Pseudomonas aeruginosa PA14_71030, Putative glycine betaine/L-proline ABC transporter, periplasmic component

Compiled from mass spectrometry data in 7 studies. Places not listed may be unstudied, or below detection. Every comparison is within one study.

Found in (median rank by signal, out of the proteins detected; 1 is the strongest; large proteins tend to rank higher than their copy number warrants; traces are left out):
pellicle biofilm [#240 of 1800 (1 study)]
cultured cells [#1200 of 2600 (6 studies, 400 to 1600)]

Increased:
6 h vs 1 h of growth — Pseudomonas aeruginosa PA14 liquid cultures — 3× (n=4)

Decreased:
nutrient-replete growth vs 48 h nitrogen starvation — Pseudomonas aeruginosa UCBPP-PA14 cells in MOPS minimal medium — 3.5× (n=4)